## Drosophila melanogaster Glyoxylate reductase/hydroxypyruvate reductase (Dmel\CG1236)

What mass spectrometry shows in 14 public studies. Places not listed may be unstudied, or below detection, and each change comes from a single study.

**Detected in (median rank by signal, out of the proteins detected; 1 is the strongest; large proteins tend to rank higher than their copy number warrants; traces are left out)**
- flight muscle — rank 300 of 2200 (1 study)
- prepupa — rank 560 of 6900 (1 study)
- S2R+ cells — rank 580 of 4200 (1 study)
- larva — rank 670 of 5100 (2 studies, 660 to 680)
- testis — rank 1100 of 5700 (1 study)
- head — rank 1200 of 5300 (3 studies, 640 to 1700)
- embryo — rank 660 of 1600 (1 study)
- S2 cells — rank 640 of 1400 (1 study)
- S2 cells (Drosophila melanogaster with Cricket paralysis virus) — rank 670 of 1400 (1 study)
- whole body — rank 1600 of 4300 (2 studies, 1200 to 1900)

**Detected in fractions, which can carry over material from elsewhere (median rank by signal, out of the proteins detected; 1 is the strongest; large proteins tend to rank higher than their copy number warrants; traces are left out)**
- L2-4 cells, cytoplasm — rank 800 of 3300 (1 study)
- L2-4 cells, membranes — rank 1000 of 3900 (1 study)

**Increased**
- P. entomophila infection (6 h) vs uninfected, in dissected guts of adult male Drosophila melanogaster: 1.8× (n=5)
- P. entomophila infection (16 h) vs uninfected, in dissected guts of adult male Drosophila melanogaster: 2.7× (n=5)
- P. entomophila infection (16 h) vs uninfected, in dissected guts of adult female Drosophila melanogaster: 2.7× (n=5)

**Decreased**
- heterozygous dilp1 mutation vs mtDNA mutator alone, in whole third instar Drosophila melanogaster larvae: 1.6× (n=4)

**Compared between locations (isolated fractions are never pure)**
- jump muscle vs flight muscle, in Drosophila melanogaster: 1.7× lower (n=2)